# Mus musculus [Pyruvate dehydrogenase [acetyl-transferring]]-phosphatase 2, mitochondrial (Pdp2)

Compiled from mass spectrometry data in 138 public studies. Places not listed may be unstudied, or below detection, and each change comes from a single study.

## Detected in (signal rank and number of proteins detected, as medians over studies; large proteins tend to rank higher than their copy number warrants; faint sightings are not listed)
- morula; rank 700 of 3300 (1 study)
- gonadal white adipocytes; rank 1100 of 7600 (1 study)
- brown adipose tissue; rank 1200 of 4000 (4 studies, 840 to 2100)
- astrocytes; rank 1500 of 6200 (1 study)
- adipose tissue; rank 2000 of 6500 (1 study)
- distal colon; rank 2200 of 6000 (1 study)
- heart left ventricle; rank 2000 of 5000 (1 study)
- small intestine epithelium; rank 2000 of 4900 (1 study)
- kidney; rank 2700 of 6800 (7 studies, 1600 to 5600)
- heart; rank 2300 of 4800 (9 studies, middle half 2100 to 2700)
- hepatoma cells; rank 3100 of 8600 (1 study)
- B cells; rank 3000 of 7500 (1 study)
- fibroblasts; rank 2400 of 4800 (1 study)
- subcutaneous adipose tissue; rank 3400 of 8700 (1 study)
- hepatocytes; rank 3100 of 7100 (2 studies, 2800 to 3500)
- aorta; rank 2600 of 4800 (1 study)
- LM3 cells; rank 2800 of 5800 (1 study)
- cardiomyocytes; rank 2800 of 5500 (1 study)
- Ba/F3 cells; rank 2800 of 5300 (2 studies, 2700 to 2900)
- immortalized bone marrow-derived macrophages; rank 2900 of 5100 (1 study)
- pancreatic islets; rank 3400 of 7200 (2 studies, 3200 to 3600)
- small intestine; rank 3200 of 6000 (2 studies, 2900 to 3400)
- posterior presomitic mesoderm; rank 3500 of 7400 (1 study)
- embryonic fibroblasts; rank 3800 of 8400 (2 studies, 2200 to 5400)
- ileum; rank 3200 of 6100 (1 study)
- visceral adipose tissue; rank 3900 of 8700 (1 study)
- colon; rank 3500 of 6800 (2 studies, 2800 to 4100)
- hematopoietic progenitor cells; rank 3500 of 6600 (1 study)
- liver; rank 3300 of 5800 (23 studies, middle half 2700 to 3800)
- anterior presomitic mesoderm; rank 3700 of 7500 (1 study)
- left ventricle; rank 3000 of 4900 (1 study)
- intestinal epithelial cells; rank 3700 of 7300 (1 study)
- retinal progenitor cells; rank 3000 of 4700 (1 study)
- BV-2 cells; rank 3700 of 7100 (2 studies, 3600 to 3700)
- Th2 cells; rank 3700 of 7100 (1 study)
- T cells; rank 3900 of 7400 (1 study)
- somites; rank 3900 of 7500 (1 study)
- right ventricle; rank 3200 of 5000 (2 studies, 3100 to 3400)
- proximal colon; rank 3500 of 5900 (1 study)
- thoracic aorta; rank 4100 of 7900 (1 study)
- kidney tubules; rank 3600 of 6100 (2 studies, 3400 to 3700)
- IMG microglial cells; rank 4100 of 7700 (2 studies, 4000 to 4100)
- lung adenocarcinoma cells; rank 3500 of 5500 (1 study)
- activated B cells; rank 4100 of 7800 (2 studies, 4000 to 4200)
- MIN6 cells; rank 4400 of 8300 (1 study)
- blood progenitor cells; rank 4400 of 8300 (1 study)
- brain endothelial cells; rank 4200 of 7200 (1 study)
- lymph node T cells; rank 4100 of 7000 (1 study)
- ML-1 cells; rank 4200 of 7000 (1 study)
- neural progenitor cells; rank 4000 of 6300 (1 study)
- Th17 cells; rank 3900 of 6000 (1 study)
- CD8+ T cells; rank 4100 of 6800 (5 studies, 3300 to 4800)
- left atrium; rank 3800 of 5500 (1 study)
- stomach; rank 4500 of 7700 (1 study)
- right atrium; rank 3800 of 5500 (1 study)
- intestine; rank 4500 of 7600 (3 studies, 2500 to 4600)
- AML cells; rank 3900 of 5600 (1 study)
- pancreas; rank 4700 of 7900 (1 study)
- embryonic stem cells; rank 4300 of 6800 (3 studies, 2700 to 4600)
- brain; rank 4100 of 6000 (3 studies, 3200 to 6200)
- cytotoxic T cells; rank 4400 of 6800 (3 studies, 4000 to 4500)
- MH22a cells; rank 4300 of 6300 (1 study)
- microglia; rank 4600 of 6800 (2 studies, 4200 to 4900)
- gonadal adipose tissue; rank 4500 of 6400 (1 study)
- hippocampal neurons; rank 5000 of 8000 (1 study)
- NIH-3T3 cells; rank 4700 of 6800 (2 studies, 4600 to 4700)
- peritoneal macrophages; rank 4700 of 6800 (1 study)
- CD4+ T cells; rank 5000 of 7400 (2 studies, 4900 to 5000)
- spinal cord macrophages; rank 5300 of 8400 (1 study)
- ovary; rank 5200 of 7900 (1 study)
- glomeruli; rank 6200 of 9700 (1 study)
- primary neurons; rank 6000 of 9200 (1 study)
- testis; rank 6300 of 9600 (2 studies, 5900 to 6700)

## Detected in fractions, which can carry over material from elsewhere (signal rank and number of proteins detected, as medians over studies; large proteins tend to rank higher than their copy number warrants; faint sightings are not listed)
- brown adipose tissue, mitochondria; rank 500 of 4300 (1 study)
- heart, mitochondria; rank 890 of 3000 (1 study)
- small intestinal epithelial cells, membranes; rank 1500 of 6400 (1 study)
- bone marrow, membranes; rank 1800 of 8500 (1 study)

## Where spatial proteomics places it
- mitochondrion; cortical neurons, primary neurons, liver, RAW264.7 cells

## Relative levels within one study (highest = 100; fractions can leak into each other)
- kidney 100, liver 65, brain 28
- BV-2 cells 100, microglia 6, cultured microglia 5
- kidney 100, liver 67, brain 27
- kidney 100, small intestine 76, subcutaneous white adipose tissue 46, gonadal adipose tissue 40, down to brain 21
- fractions of 4T1 cells: blebbisomes 100, motile vesicles 74, large extracellular vesicles 9, 2800 g pellet 7

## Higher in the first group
- primary B cells from mouse lymph nodes, activated in culture; LPS + IL-4 stimulation vs naive: 9.1x (n=3)
- primary B cells from mouse lymph nodes; activated vs naive: 7.1x (n=3)
- CD19+ B cells sorted from lymph nodes of adult C57BL/6 mice; LPS and IL-4 (24 h) vs naive: 3.2x (n=3)
- splenic CD23+ B cells from mice, purified and stimulated in vitro; TLR9 ligand added vs none, in wild-type B cells stimulated with anti-IgM and anti-CD40: 1.3x (n=4)
- splenic CD23+ B cells from mice, purified and stimulated in vitro; TLR9 ligand added vs none, in Rock1 knockout B cells stimulated with anti-IgM and anti-CD40: 1.3x (n=4)
- B cells purified from lymph nodes of adult C57BL/6 mice; anti-CD40 + IL-4 (40 h) vs naive: 4.2x (n=3)
- B cells purified from lymph nodes of adult C57BL/6 mice; anti-IgM (40 h) vs naive: 3.3x (n=3)
- B cells purified from lymph nodes of adult C57BL/6 mice; anti-IgM + anti-CD40 (40 h) vs naive: 5.8x (n=3)
- B cells purified from lymph nodes of adult C57BL/6 mice; anti-IgM + anti-CD40 + IL-4 (40 h) vs naive: 6.5x (n=3)
- B cells purified from lymph nodes of adult C57BL/6 mice; anti-IgM + IL-4 (40 h) vs naive: 5x (n=3)
- primary CD4+ T cells from mice transduced with an empty vector; CD3/CD28 activation for 24 h vs non-stimulated, empty vector: 1.7x (n=4)
- primary CD4+ T cells from mice transduced with an empty vector; CD3/CD28 activation for 48 h vs non-stimulated, empty vector: 2.1x (n=4)
- CD8 T cells from spleen of mice; Ant2 knockout vs wild type: quantified only in Ant2 knockout (n=5)
- CD8+ T cells from wild-type mice; CD3/CD28 stimulation for 48 h vs not stimulated, Foxk1 knockout: 2.7x (n=4)
- epiblast-like cells differentiated for 48 h from mouse J1 embryonic stem cells vs naive mouse J1 embryonic stem cells cultured in 2i/LIF; epiblast-like cells (48 h differentiation) vs naive embryonic stem cells, both wild type: 1.7x (n=3)
- kidney of C57BL/6J mice; 4 weeks vs 1 week of age: 3.6x (n=10)
- liver tissue of adult male C57BL/6N mice on a high-fat diet; IMT vs vehicle, both on a high-fat diet: 1.7x (n=3)
- liver of C57BL/6J mice; 4 weeks vs 1 week of age: 2.9x (n=10)
- oocyte-like cells (mini-oocytes) induced in culture from mouse embryonic stem cells vs fully grown oocytes collected from ovaries of mice; 8F mini-oocytes (day 21) vs in vivo fully grown oocytes: 5.2x (n=3)
- YFP-high sorted Purkinje neurons of mice; Mfn2 knockout vs control, at 8 weeks: 2.3x (n=3)
- white adipose tissue of mice; 5% protein vs 20% protein diet, both high-carbohydrate, wild type: 2.6x (n=4)

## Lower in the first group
- splenic B cells from Cd23-cre mice activated for 24 h on CD40L-expressing feeder cells with IL-4; Eif4a1 knockout vs wild type: 1.9x (n=3)
- primary B cells from mouse lymph nodes, activated in culture; rapamycin vs no rapamycin, both with anti-IgM + anti-CD40 + IL-4: 1.7x (n=3)
- primary B cells from mouse lymph nodes; MYCi361 vs untreated, both activated: 1.6x (n=3)
- single pre-implantation mouse embryos; mTOR inhibitor (5 days) vs normal E4.5: 1.6x (n=4)
- membrane fraction of bone marrow cells from INR leukemic mice co-cultured with bone marrow endothelial cells; Compound 27 Elovl1 inhibitor (7 days) vs vehicle: 1.5x (n=3)
- brain of C57BL/6J mice; 4 weeks vs 1 week of age: 1.6x (n=9)
- interscapular brown adipose tissue of mice; high-fat diet vs normal chow diet: 1.4x (n=4)
- in vitro activated cytotoxic T lymphocytes from mouse, maintained in IL-2; Usp30 knockout vs wild type, IL-2 maintained: 2.9x (n=4)
- in vitro activated cytotoxic T lymphocytes from mouse, maintained in IL-2; Usp30 knockout vs wild type, both restimulated with anti-CD3 for 4.5 h: 2.2x (n=4)
- in vitro activated cytotoxic T lymphocytes from mouse, maintained in IL-2; Usp30 knockout vs wild type, both restimulated with anti-CD3 for 4.5 h plus cycloheximide: 3x (n=4)
- in vitro activated cytotoxic T lymphocytes from mouse, maintained in IL-2; cycloheximide vs none, during 4.5 h anti-CD3 restimulation, Usp30 knockout: 1.7x (n=4)
- mouse embryonic stem cells (E14TG2a) differentiated towards epiblast-like cells; 48 h of epiblast-like cell induction vs untreated: 2.8x (n=4)
- mouse embryonic stem cells (E14TG2a) differentiated towards epiblast-like cells; 72 h of epiblast-like cell induction vs untreated: 3.4x (n=4)
- mouse E14Tg2a embryonic stem cells; serum/LIF steady state vs 2iL ground state: 14x (n=3)
- mouse E14Tg2a embryonic stem cells; 2iL to serum/LIF for 1 day vs 2iL: 7.3x (n=3)
- mouse E14Tg2a embryonic stem cells; 2iL to serum/LIF for 3 days vs 2iL: 9x (n=3)
- mouse E14Tg2a embryonic stem cells; 2iL to serum/LIF for 7 days vs 2iL: 8.5x (n=3)
- mouse EPP2 pancreatic cancer cells with doxycycline-induced Cas9; Ctu1 knockout vs control, both with 50 nM rapamycin: 1.7x (n=5)
- mouse EPP2 pancreatic cancer cells with doxycycline-induced Cas9; Elp3 knockout vs control, both with 50 nM rapamycin: 1.9x (n=5)
- mouse EPP2 pancreatic cancer cells with doxycycline-induced Cas9; 50 nM rapamycin (40 h) vs DMSO in Elp3 knockout cells: 1.5x (n=5)
- Percoll-purified mitochondria from hearts of mice; Polrmt knockout vs control: 1.5x (n=9)
- Percoll-purified mitochondria from hearts of mice; Mterf4 knockout vs control: quantified only in Mterf4 control (n=4)
- Percoll-purified mitochondria from hearts of mice; Lrpprc knockout vs control at 7 weeks of age: 2.1x (n=4)
- NP-40 soluble fraction of left ventricles of 14-17 week old mice; Rbm20 P635L knock-in vs wild type: 1.6x (n=6)
- NP-40 soluble fraction of left ventricles of 14-17 week old mice; Rbm20 R636Q knock-in vs wild type: 1.8x (n=6)
- intestinal epithelial cells isolated from the colon of mice; wild-type Citrobacter rodentium infection vs uninfected: 2x (n=2)
- kidney of mice with hepatocyte-specific Uox deletion and control mice; liver-specific Uox knockout vs control: 1.5x (n=6)
- left ventricle of adult mice; high-fat diet, L-NAME and chronic hypoxia vs standard chow diet: 1.5x (n=5)
- mouse MBEC4 brain microvascular endothelial cells; low arginine vs normal arginine medium, both with DMSO: 1.8x (n=3)
- mouse MBEC4 brain microvascular endothelial cells; low arginine vs normal arginine medium, both with GCN2iB: 1.8x (n=3)
- mouse MH22a hepatoma cells; tirapazamine-resistant subline (kept in 5 µM tirapazamine) vs parental line: 1.4x (n=3)
- mouse RAW264.7 macrophage cells; heat stress vs control: 2x (n=3)
- RAW264.7-Dox-Cas9 mouse macrophage cells with Cas9 induced by doxycycline; Psmb7 knockout vs ROSA control knockout, both stimulated with LPS: 4.4x (n=3)
- right ventricle of adult mice; high-fat diet, L-NAME and chronic hypoxia vs standard chow diet: 1.7x (n=4)

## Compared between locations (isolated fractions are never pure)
- extracellular vesicles from mouse 4T1 breast cancer cells; MoVes vs small EVs: quantified only in MoVes (n=3)
- extracellular vesicles from mouse 4T1 breast cancer cells; MoVes vs large EVs: 6.4x higher (n=3)
- Mus musculus mitochondria; heart vs brown adipose tissue: 13x lower (n=5)
- Mus musculus; kidney vs brain: 3.5x higher (n=2)
- Mus musculus; kidney vs brain: 3.7x higher (n=2)
- Mus musculus nuclear extract; kidney vs liver, ZT4: 1.7x higher (n=3)
- Mus musculus nuclear extract; kidney vs liver, ZT7: 2.4x higher (n=3)
- Mus musculus nuclear extract; kidney vs liver, ZT10: 2.1x higher (n=3)
- heart tissue of mice; left atrium vs left ventricle: 1.6x lower (n=3)
- Mus musculus; liver vs brain: 2.3x higher (n=2)
- Mus musculus; liver vs brain: 2.5x higher (n=2)
- Mus musculus nuclear extract; lung vs liver, ZT10: 6.1x lower (n=3)
- heart tissue of mice; right atrium vs right ventricle: 1.7x lower (n=3)